Zymomonas mobilis ZMO0290 (DUF445 domain-containing protein)

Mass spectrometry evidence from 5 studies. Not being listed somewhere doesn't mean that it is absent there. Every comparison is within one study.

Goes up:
• Zymomonas mobilis ZM4 cultures in minimal glucose medium | oxygen exposure for 120 min vs anaerobic time zero | 1.6× (n=3)
• cell pellets of Zymomonas mobilis ZM4 expressing Caulobacter crescentus glycosyl hydrolase GH3 | cellobiose-adapted growth vs glucose growth | 3.5× (n=3)
• cell pellets of Zymomonas mobilis ZM4 expressing Caulobacter crescentus glycosyl hydrolase GH3 | sucrose-adapted growth vs glucose growth | 1.7× (n=3)
• extracellular fraction (culture supernatant) of Zymomonas mobilis ZM4 expressing Caulobacter crescentus glycosyl hydrolase GH3 | cellobiose-adapted growth vs glucose growth | 2.1× (n=3)
• Zymomonas mobilis ZM4 cells grown in rich medium with glucose | aerobic vs anaerobic growth, rich medium, stationary phase | quantified only in RMG aerobic stationary (n=3)
• anaerobic minimal-medium cultures of Zymomonas mobilis ZM4 grown on glucose | 6 h vs first sample during ammonium-limited shift to N2 fixation | 1.8× (n=3)
• Zymomonas mobilis ZM4 cultures grown anaerobically | 0.6 M ethanol vs untreated minimal medium | 2.2× (n=3)
• Zymomonas mobilis ZM4 cultures grown anaerobically | 0.8 M ethanol vs untreated minimal medium | 2.7× (n=3)
• Zymomonas mobilis ZM4 cultures grown anaerobically | 0.1 M isobutanol vs untreated minimal medium | 2.9× (n=4)
• Zymomonas mobilis ZM4 cultures grown anaerobically | 0.15 M isobutanol vs untreated minimal medium | 5.9× (n=4)